**Mus musculus Cyp4a14 Cytochrome P450 4A14**

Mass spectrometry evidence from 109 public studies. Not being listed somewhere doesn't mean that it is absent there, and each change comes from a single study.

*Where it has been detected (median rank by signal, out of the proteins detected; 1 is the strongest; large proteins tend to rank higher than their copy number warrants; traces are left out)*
* liver  rank 840 of 4800 (81 studies, middle half 540 to 1500)
* hepatocytes  rank 1500 of 7100 (2 studies, 1200 to 1700)
* kidney cortex  rank 820 of 1700 (2 studies, 650 to 1000)
* glomerulus  rank 1300 of 4200 (3 studies, 1200 to 2100)
* kidney (Mus musculus with Mouse kidney parvovirus)  rank 970 of 2100 (1 study)
* kidney  rank 1600 of 5200 (18 studies, middle half 850 to 2100)
* quadriceps muscle  rank 2000 of 3100 (1 study)
* kidney tubules  rank 2800 of 6100 (2 studies, 2200 to 3400)

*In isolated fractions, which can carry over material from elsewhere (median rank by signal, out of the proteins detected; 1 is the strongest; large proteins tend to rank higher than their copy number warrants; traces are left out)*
* liver, membranes  rank 140 of 3500 (1 study)
* liver, cytoplasm  rank 440 of 6600 (1 study)
* liver, extracellular matrix  rank 410 of 2800 (1 study)
* primary hepatocytes, insoluble fraction  rank 390 of 2200 (1 study)
* liver, nuclear extract  rank 1300 of 6500 (1 study)

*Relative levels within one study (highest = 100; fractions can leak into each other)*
* kidney 100
* liver 100, kidney 17, brain 10

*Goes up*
* 30% caloric restriction vs ad libitum feeding, both with vehicle [kidney of adult male C57Bl6 mice]: 16× (n=5)
* 4 weeks vs 1 week of age [kidney of C57BL/6J mice]: 5.4× (n=10)
* ischemia-reperfusion injury vs sham, both on control diet [kidney of male mice]: 2.7× (n=3)
* methionine-deprived diet vs control diet, both after ischemia-reperfusion injury [kidney of male mice]: 1.6× (n=3)
* CDAHFD vs regular chow [liver of mice]: 3.5× (n=6)
* Coasy ASO vs control ASO, both on CDAHFD [liver of mice]: 15× (n=6)
* CCl4 vs olive oil control [liver of male C57BL/6 mice]: 2.7× (n=3)
* IMT vs vehicle, both on a chow diet [liver tissue of adult male C57BL/6N mice on a chow diet]: 4.4× (n=3)
* IMT vs vehicle, both on a high-fat diet [liver tissue of adult male C57BL/6N mice on a high-fat diet]: 3.3× (n=3)
* high-fat diet vs chow diet, both vehicle-treated [liver tissue of adult male C57BL/6N mice on a high-fat diet vs liver tissue of adult male C57BL/6N mice on a chow diet]: 5.8× (n=3)
* IMT vs vehicle, both on a chow diet [ultrapure mitochondria isolated from liver of adult male C57BL/6N mice on a chow diet]: 3.9× (n=3)
* IMT vs vehicle, both on a high-fat diet [ultrapure mitochondria isolated from liver of adult male C57BL/6N mice on a high-fat diet]: 6.5× (n=3)
* high-fat diet alternating with ketogenic diet vs high-fat diet alone [liver of adult male C57BL/6J mice]: 3.4× (n=2)
* Suox knockout vs wild type [liver of mice]: 2.9× (n=5)
* lanifibranor (30 mg/kg, 21 days) vs vehicle [liver of female Lal-/- (lysosomal acid lipase-deficient) mice]: 110× (n=4)
* cold (5 °C) vs thermoneutral (30 °C), 3 weeks [liver of male C57BL/6J mice]: 1.7× (n=8)
* high-fat diet vs normal chow diet [liver of mice]: 1.8× (n=8)

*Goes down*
* liver-specific Uox knockout vs control [kidney of mice with hepatocyte-specific Uox deletion and control mice]: 2.5× (n=6)
* DEN-induced tumor vs nontumor tissue of DEN-treated mice [mitochondria isolated from liver of adult C3H/HeJ mice]: 3.4× (n=9)
* Apc/Smad4 intestinal cancer cachexia vs wild-type littermates, females [liver of C57BL/6N-background mice]: 2.6× (n=2)
* Apc/Smad4 intestinal cancer cachexia vs wild-type littermates, males [liver of C57BL/6N-background mice]: 2.4× (n=2)
* SEKI melanoma xenograft cachexia vs tumour-free controls, females [liver of BALB/c nude mice]: 3.1× (n=2)
* high-fat diet vs normal chow diet [liver of adult male C57BL/6J mice]: 2× (n=2)
* hepatocyte Tsc1 knockout vs wild type [livers of adult female mice after 24 h fasting]: 1.4× (n=4)
* hepatocyte Tsc1 knockout with RagA GTP vs wild type [livers of adult female mice after 24 h fasting]: 4× (n=4)
* advanced NASH (fibrotic) vs normal [liver of mice]: 3.2× (n=8)
* long-acting glucagon analogue vs vehicle, chow diet [liver of mice]: 2.1× (n=4)

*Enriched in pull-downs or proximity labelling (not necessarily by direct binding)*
* BMAL1 pull-down vs IgG control, with benzonase [benzonase-treated chromatin immunoprecipitates from formaldehyde-crosslinked liver of C57BL/6N mice]: 2.4× (n=4)
* RACK2 pull-down vs beads without RACK2 [pull-downs with avidin beads from mouse liver lysate]: 2.2× (n=2)

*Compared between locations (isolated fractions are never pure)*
* kidney vs brain [Mus musculus]: 1.6× higher (n=2)
* kidney vs liver, ZT4 [Mus musculus nuclear extract]: 5.7× lower (n=3)
* kidney vs liver, ZT7 [Mus musculus nuclear extract]: 8.2× lower (n=3)
* abscess vs cortex, 4 days post infection [Mus musculus]: quantified only in Cortex 4 dpi (n=3)
* lobule layer 8 vs lobule layer 1 [hepatocytes sorted by CD73 and E-cadherin from mouse liver]: 300× lower (n=5)
* liver vs brain [Mus musculus]: 9.6× higher (n=2)
* lung vs kidney [Mus musculus]: quantified only in kidney (n=3)
* lung vs liver [Mus musculus membranes]: quantified only in Liver untreated (n=3)
* lung vs liver, ZT10 [Mus musculus nuclear extract]: 82× lower (n=3)